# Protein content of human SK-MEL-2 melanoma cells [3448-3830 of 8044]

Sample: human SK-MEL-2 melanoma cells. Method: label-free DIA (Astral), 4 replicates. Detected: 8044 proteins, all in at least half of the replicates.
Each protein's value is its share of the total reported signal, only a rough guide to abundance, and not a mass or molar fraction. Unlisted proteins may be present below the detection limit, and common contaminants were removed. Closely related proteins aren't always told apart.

| gene name | share (ppm) | detected in |
| --- | --- | --- |
| PPP1R13L | 28 | 4/4 |
| TIMM29 | 28 | 4/4 |
| KNOP1 | 28 | 4/4 |
| TRIP4 | 28 | 4/4 |
| BCL2L13 | 28 | 4/4 |
| PTPN2 | 28 | 4/4 |
| PUS7 | 28 | 4/4 |
| RAB5B | 28 | 4/4 |
| PPWD1 | 28 | 4/4 |
| MOB2 | 28 | 4/4 |
| TNIK | 28 | 4/4 |
| MPHOSPH6 | 28 | 4/4 |
| WRNIP1 | 28 | 4/4 |
| PHLDA1 | 28 | 4/4 |
| PEX11B | 28 | 4/4 |
| EEFSEC | 28 | 4/4 |
| EXOSC5 | 28 | 4/4 |
| CXADR | 28 | 4/4 |
| MCU | 28 | 4/4 |
| MYO19 | 28 | 4/4 |
| ORC5 | 28 | 4/4 |
| ASMTL | 28 | 4/4 |
| TIMM17A | 28 | 4/4 |
| PHC2 | 28 | 4/4 |
| APPL2 | 28 | 4/4 |
| CHMP3 | 28 | 4/4 |
| SMG1 | 27 | 4/4 |
| FAM91A1 | 27 | 4/4 |
| LZTS1 | 27 | 4/4 |
| NUSAP1 | 27 | 4/4 |
| TSR2 | 27 | 4/4 |
| RAI14 | 27 | 4/4 |
| PDCD2L | 27 | 4/4 |
| HSPA13 | 27 | 4/4 |
| TJP2 | 27 | 4/4 |
| SPTY2D1 | 27 | 4/4 |
| BRD3 | 27 | 4/4 |
| MACROD1 | 27 | 4/4 |
| ARL2BP | 27 | 4/4 |
| DMAP1 | 27 | 4/4 |
| TARBP2 | 27 | 4/4 |
| TMUB1 | 27 | 4/4 |
| LSM3 | 27 | 3/4 |
| HDDC2 | 27 | 4/4 |
| EEF2K | 27 | 4/4 |
| MAN1B1 | 27 | 4/4 |
| LAGE3 | 27 | 4/4 |
| CASP8 | 27 | 4/4 |
| OSBPL8 | 27 | 4/4 |
| ABRAXAS2 | 27 | 4/4 |
| FBXL18 | 27 | 4/4 |
| CUL4A | 27 | 4/4 |
| ANKRD17 | 27 | 4/4 |
| ORC2 | 27 | 4/4 |
| MLLT1 | 27 | 4/4 |
| MTA1 | 27 | 4/4 |
| KANK1 | 27 | 4/4 |
| RAB4A | 27 | 4/4 |
| HLCS | 27 | 4/4 |
| BMI1 | 27 | 4/4 |
| TBP/TBPL2 | 27 | 4/4 |
| RNF123 | 27 | 4/4 |
| SEPHS1 | 27 | 4/4 |
| DESI1 | 27 | 4/4 |
| INTS11 | 27 | 4/4 |
| PCLO | 27 | 4/4 |
| JMJD6 | 27 | 4/4 |
| SMIM12 | 27 | 4/4 |
| SPATS2L | 27 | 4/4 |
| RABL3 | 27 | 4/4 |
| RNASEH2A | 27 | 4/4 |
| ERLEC1 | 27 | 4/4 |
| ATP6V0A2 | 27 | 4/4 |
| CCDC51 | 27 | 4/4 |
| DERL3/DERL2 | 27 | 4/4 |
| GTPBP6 | 27 | 4/4 |
| HTRA2 | 27 | 4/4 |
| GGPS1 | 27 | 4/4 |
| LTV1 | 27 | 4/4 |
| RAB6B | 27 | 4/4 |
| CSNK1G3/CSNK1G1/CSNK1G2 | 27 | 4/4 |
| LEMD3 | 27 | 4/4 |
| ADA | 27 | 4/4 |
| HMMR | 27 | 4/4 |
| MDC1 | 27 | 4/4 |
| ODF2 | 27 | 4/4 |
| VTI1B | 27 | 4/4 |
| TMF1 | 27 | 4/4 |
| SERINC1 | 26 | 4/4 |
| CASK | 26 | 4/4 |
| PACS1 | 26 | 4/4 |
| GDAP2 | 26 | 4/4 |
| NIBAN1 | 26 | 4/4 |
| NUDT15 | 26 | 4/4 |
| TIA1 | 26 | 4/4 |
| P4HA2 | 26 | 4/4 |
| LCLAT1 | 26 | 4/4 |
| TTC19 | 26 | 4/4 |
| PCCB | 26 | 4/4 |
| SCYL1 | 26 | 4/4 |
| ELP2 | 26 | 4/4 |
| AGGF1 | 26 | 4/4 |
| RALB | 26 | 4/4 |
| VPS18 | 26 | 4/4 |
| KNTC1 | 26 | 4/4 |
| TENT4B | 26 | 4/4 |
| CIAO2B | 26 | 4/4 |
| VPS72 | 26 | 4/4 |
| MT-ND5 | 26 | 4/4 |
| PCLAF | 26 | 4/4 |
| CTNNAL1 | 26 | 4/4 |
| DHODH | 26 | 4/4 |
| EXOC2 | 26 | 4/4 |
| MAP3K7 | 26 | 4/4 |
| DNAAF5 | 26 | 4/4 |
| MGME1 | 26 | 4/4 |
| RFT1 | 26 | 4/4 |
| TMEM38B | 26 | 4/4 |
| WIZ | 26 | 4/4 |
| UCHL3 | 26 | 4/4 |
| UTP23 | 26 | 4/4 |
| TRAPPC8 | 26 | 4/4 |
| GOLGA1 | 26 | 4/4 |
| KIAA2013 | 26 | 4/4 |
| WDR33 | 26 | 4/4 |
| YAP1 | 26 | 4/4 |
| SREK1 | 26 | 4/4 |
| KIF21A | 26 | 4/4 |
| AAGAB | 26 | 4/4 |
| MCM3AP | 26 | 4/4 |
| DHRS1 | 26 | 4/4 |
| TMEM126A | 26 | 4/4 |
| DDX55 | 26 | 4/4 |
| MORC2 | 26 | 4/4 |
| RPP14 | 26 | 4/4 |
| MAP7D1 | 26 | 4/4 |
| SMAD5/SMAD1 | 26 | 4/4 |
| SLC38A1 | 26 | 4/4 |
| RP2 | 26 | 4/4 |
| SNX27 | 26 | 4/4 |
| ANKRD44 | 26 | 4/4 |
| LAMB1 | 26 | 4/4 |
| DNAJC3 | 26 | 4/4 |
| HMGN2 | 26 | 4/4 |
| GAK | 26 | 4/4 |
| FKBP7 | 26 | 4/4 |
| MYL6B | 26 | 4/4 |
| KIF20A | 26 | 4/4 |
| GLRX | 26 | 4/4 |
| CDKN2AIP | 25 | 4/4 |
| CCNB2 | 25 | 4/4 |
| MT-ATP8 | 25 | 4/4 |
| EPS15 | 25 | 4/4 |
| LRRC57 | 25 | 4/4 |
| PUDP | 25 | 4/4 |
| SCAF8 | 25 | 4/4 |
| PUM1 | 25 | 4/4 |
| DIAPH2 | 25 | 4/4 |
| GCC1 | 25 | 4/4 |
| NSRP1 | 25 | 4/4 |
| CMTM6 | 25 | 4/4 |
| GLMN | 25 | 4/4 |
| ATG7 | 25 | 4/4 |
| SRSF11 | 25 | 4/4 |
| NECAP1 | 25 | 4/4 |
| GDAP1 | 25 | 4/4 |
| DPF2 | 25 | 4/4 |
| UQCC1 | 25 | 4/4 |
| UCK1 | 25 | 4/4 |
| AGPAT1 | 25 | 4/4 |
| CERT1 | 25 | 4/4 |
| COA6 | 25 | 4/4 |
| PTP4A1 | 25 | 4/4 |
| LEO1 | 25 | 4/4 |
| CTHRC1 | 25 | 4/4 |
| FKRP | 25 | 4/4 |
| RBM5 | 25 | 4/4 |
| CNNM3 | 25 | 4/4 |
| HIP1 | 25 | 4/4 |
| TRAPPC4 | 25 | 4/4 |
| NCOA6 | 25 | 4/4 |
| METTL2A/METTL2B | 25 | 4/4 |
| UFSP2 | 25 | 4/4 |
| HERC4 | 25 | 4/4 |
| MRPL51 | 25 | 4/4 |
| PAWR | 25 | 4/4 |
| SNX17 | 25 | 4/4 |
| NR3C1 | 25 | 4/4 |
| SLC38A2 | 25 | 4/4 |
| ERAP2 | 25 | 4/4 |
| KIDINS220 | 25 | 4/4 |
| ALG2 | 25 | 4/4 |
| DPCD | 25 | 4/4 |
| MAPK14 | 25 | 4/4 |
| ZNF593 | 25 | 4/4 |
| C1orf122 | 25 | 4/4 |
| GOLPH3 | 25 | 4/4 |
| CUTA | 25 | 4/4 |
| TSPAN6 | 25 | 4/4 |
| ZBTB8OS | 25 | 4/4 |
| TXNL4A | 25 | 4/4 |
| EML2 | 25 | 4/4 |
| SMARCA2 | 25 | 4/4 |
| GUSB | 25 | 4/4 |
| ETNK1 | 25 | 4/4 |
| GPN1 | 25 | 4/4 |
| SCYL2 | 25 | 4/4 |
| SP100 | 25 | 4/4 |
| ERCC6L | 25 | 4/4 |
| SPG21 | 25 | 4/4 |
| SCO2 | 25 | 4/4 |
| SLAIN2 | 25 | 4/4 |
| TTF2 | 25 | 4/4 |
| NUDT19 | 25 | 4/4 |
| ARHGEF11 | 25 | 4/4 |
| TCF20 | 25 | 4/4 |
| SUPV3L1 | 25 | 4/4 |
| PPP4R1 | 25 | 4/4 |
| NCBP2AS2 | 25 | 4/4 |
| STAT6 | 25 | 4/4 |
| LAMTOR2 | 24 | 4/4 |
| RNF25 | 24 | 4/4 |
| FABP6 | 24 | 4/4 |
| TBC1D10B | 24 | 4/4 |
| SURF2 | 24 | 4/4 |
| TTI2 | 24 | 4/4 |
| PPP2R5A | 24 | 4/4 |
| GLRX5 | 24 | 4/4 |
| CYB5R2 | 24 | 4/4 |
| INPPL1 | 24 | 4/4 |
| ACP2 | 24 | 4/4 |
| SQOR | 24 | 4/4 |
| ARFGEF1 | 24 | 4/4 |
| SLC6A15 | 24 | 4/4 |
| MAPKAPK3 | 24 | 4/4 |
| SLC35A4 | 24 | 4/4 |
| MRE11 | 24 | 4/4 |
| FNTA | 24 | 4/4 |
| LGMN | 24 | 4/4 |
| WASH2P/WASH3P | 24 | 4/4 |
| PFKFB2 | 24 | 4/4 |
| SMARCA1 | 24 | 4/4 |
| SMARCAD1 | 24 | 4/4 |
| WAC | 24 | 4/4 |
| SCRN3 | 24 | 4/4 |
| NAB2 | 24 | 4/4 |
| CTSH | 24 | 4/4 |
| GUK1 | 24 | 4/4 |
| FAM210A | 24 | 4/4 |
| SIRT6 | 24 | 4/4 |
| EXOC7 | 24 | 4/4 |
| TDRD7 | 24 | 4/4 |
| BUD13 | 24 | 4/4 |
| MBD2 | 24 | 4/4 |
| UXS1 | 24 | 4/4 |
| OS9 | 24 | 4/4 |
| PTCD1 | 24 | 4/4 |
| CSPG4 | 24 | 4/4 |
| GPAT3 | 24 | 4/4 |
| BAG5 | 24 | 4/4 |
| TERF2 | 24 | 4/4 |
| TMEM30A | 24 | 4/4 |
| JUND | 24 | 4/4 |
| CYP20A1 | 24 | 4/4 |
| PPP1R14B | 24 | 4/4 |
| FKBP11 | 24 | 4/4 |
| GGA2 | 24 | 4/4 |
| BAIAP2 | 24 | 4/4 |
| PPP2R5E | 24 | 4/4 |
| CSRP2 | 24 | 4/4 |
| RETREG3 | 24 | 4/4 |
| ATAD3B | 24 | 4/4 |
| MFN1 | 24 | 4/4 |
| WTAP | 24 | 4/4 |
| DCP1A | 24 | 4/4 |
| PIK3C2A | 24 | 4/4 |
| SMAP2 | 24 | 4/4 |
| MYO9B | 24 | 4/4 |
| TAOK3 | 24 | 4/4 |
| HTT | 24 | 4/4 |
| PIK3C3 | 24 | 4/4 |
| GLYR1 | 24 | 4/4 |
| KTI12 | 24 | 4/4 |
| TKFC | 24 | 4/4 |
| TMEM41B | 24 | 4/4 |
| HGH1 | 24 | 4/4 |
| SLC29A1 | 24 | 4/4 |
| GULP1 | 24 | 4/4 |
| EIF1AD | 24 | 4/4 |
| NAA11 | 24 | 4/4 |
| TOP3A | 23 | 4/4 |
| NPTN | 23 | 4/4 |
| UBE2J1 | 23 | 4/4 |
| PDXP | 23 | 4/4 |
| SNF8 | 23 | 4/4 |
| TBC1D13 | 23 | 4/4 |
| VIRMA | 23 | 4/4 |
| RANBP9 | 23 | 4/4 |
| SVIP | 23 | 4/4 |
| ACAP2 | 23 | 4/4 |
| FTSJ1 | 23 | 4/4 |
| RBPJ | 23 | 4/4 |
| CTTNBP2NL | 23 | 4/4 |
| MYL3/MYL1 | 23 | 4/4 |
| CRIP2 | 23 | 4/4 |
| DHX33 | 23 | 4/4 |
| NCK2 | 23 | 4/4 |
| TRIM56 | 23 | 4/4 |
| ATG2A | 23 | 4/4 |
| SGF29 | 23 | 4/4 |
| ARL6IP4 | 23 | 4/4 |
| RBM19 | 23 | 4/4 |
| HECTD1 | 23 | 4/4 |
| AP3M1 | 23 | 4/4 |
| CASP1 | 23 | 4/4 |
| TRUB2 | 23 | 4/4 |
| COMMD4 | 23 | 4/4 |
| PRRC2B | 23 | 4/4 |
| ZFAND6 | 23 | 4/4 |
| ZNF24 | 23 | 4/4 |
| ZCCHC9 | 23 | 4/4 |
| TAF7 | 23 | 4/4 |
| CBS | 23 | 4/4 |
| MEAF6 | 23 | 4/4 |
| RELL1 | 23 | 4/4 |
| PIKFYVE | 23 | 4/4 |
| TACC3 | 23 | 4/4 |
| TM9SF1 | 23 | 4/4 |
| MCRIP1 | 23 | 4/4 |
| ZC3HAV1L | 23 | 4/4 |
| COG7 | 23 | 4/4 |
| MAEA | 23 | 4/4 |
| DCAF7 | 23 | 4/4 |
| MRGBP | 23 | 4/4 |
| PEX26 | 23 | 4/4 |
| RUSF1 | 23 | 4/4 |
| FAM118B | 23 | 4/4 |
| UCKL1 | 23 | 4/4 |
| ZC3H4 | 23 | 4/4 |
| PSMB10 | 23 | 4/4 |
| CENPF | 23 | 4/4 |
| HAX1 | 23 | 4/4 |
| STAU2 | 23 | 4/4 |
| GK2/GK/GK3 | 23 | 4/4 |
| TFIP11 | 23 | 4/4 |
| LMO7 | 23 | 4/4 |
| SLC67A1 | 23 | 4/4 |
| NUDT2 | 23 | 4/4 |
| PRORP | 23 | 4/4 |
| PXK | 23 | 4/4 |
| ZFPL1 | 23 | 4/4 |
| RBIS | 23 | 4/4 |
| SLC7A6OS | 23 | 4/4 |
| MRPL34 | 23 | 4/4 |
| CTCF | 23 | 4/4 |
| NUDT14 | 23 | 3/4 |
| PPP4R2 | 23 | 4/4 |
| PLSCR1 | 22 | 4/4 |
| MASTL | 22 | 4/4 |
| GALK2 | 22 | 3/4 |
| ZBTB1 | 22 | 4/4 |
| LRRK1 | 22 | 3/4 |
| MTR | 22 | 4/4 |
| AP2B1 | 22 | 4/4 |
| SYNE2 | 22 | 4/4 |
| CTNNA2 | 22 | 4/4 |
| ARG2 | 22 | 4/4 |
| OC90 | 22 | 4/4 |
| DYNLT1 | 22 | 4/4 |
| METTL2B | 22 | 4/4 |
| TP53 | 22 | 4/4 |
| MPI | 22 | 4/4 |
| STK38 | 22 | 4/4 |
| IRS2 | 22 | 4/4 |
| RAB43 | 22 | 4/4 |
| LEPROTL1 | 22 | 4/4 |
| GBP1 | 22 | 4/4 |
| KIFBP | 22 | 4/4 |
| TFAP2D | 22 | 3/4 |
| BLOC1S5 | 22 | 4/4 |
| ALDH1A3 | 22 | 4/4 |
| QRSL1 | 22 | 4/4 |
| INTS13 | 22 | 4/4 |